ZEAMMB73_Zm00001d037606 (Importin subunit alpha) in Zea mays [A0A1D6LZC0]

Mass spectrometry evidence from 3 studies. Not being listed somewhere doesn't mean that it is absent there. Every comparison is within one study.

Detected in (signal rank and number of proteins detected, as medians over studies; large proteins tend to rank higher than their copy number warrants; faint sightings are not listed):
- leaf: #270 of 1700 (1 study)
- root: #690 of 2200 (1 study)

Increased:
- roots of maize seedlings (var. Dekalb 7815) grown in CaCl2 solution | Herbaspirillum seropedicae HRC54 inoculation vs uninoculated | 1.9x (n=3)